## Rattus norvegicus Ddx55 – ATP-dependent RNA helicase [D3ZX56]

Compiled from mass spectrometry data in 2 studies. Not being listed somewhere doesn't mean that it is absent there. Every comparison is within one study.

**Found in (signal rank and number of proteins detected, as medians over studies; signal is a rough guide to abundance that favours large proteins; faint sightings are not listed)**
  heart primordium  rank 2900 of 7200 (1 study)
  primitive heart tube  rank 3300 of 7100 (1 study)
  INS-1E cells  rank 5000 of 10000 (1 study)

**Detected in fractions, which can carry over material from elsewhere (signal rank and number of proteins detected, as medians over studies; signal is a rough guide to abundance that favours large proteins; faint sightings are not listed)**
  INS-1E cells, nucleus  rank 2500 of 9300 (1 study)

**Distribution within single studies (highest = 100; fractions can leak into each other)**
  fractions of INS-1E cells: nucleus 100, membranes 71, whole 31, cytoplasm 12

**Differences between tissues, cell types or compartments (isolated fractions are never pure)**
  Rattus norvegicus INS-1E cells; cytoplasm vs total lysate: 3.4x lower (n=3)
  Rattus norvegicus INS-1E cells; membrane fraction vs total lysate: 1.9x higher (n=3)
  Rattus norvegicus INS-1E cells; nucleus vs total lysate: 3x higher (n=3)